Cupriavidus metallidurans rpsO – Small ribosomal subunit protein uS15

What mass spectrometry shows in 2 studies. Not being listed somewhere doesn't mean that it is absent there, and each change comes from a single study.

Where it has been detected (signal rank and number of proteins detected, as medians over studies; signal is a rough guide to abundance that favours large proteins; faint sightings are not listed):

• cultured cells — rank 450 of 1900 (2 studies, 420 to 480)

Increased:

• copper ions (3 days) vs untreated, in Cupriavidus metallidurans CH34 cells in mineral water: 2.6× (n=3)
• copper ions (4 days) vs untreated, in Cupriavidus metallidurans CH34 cells in mineral water: 3× (n=3)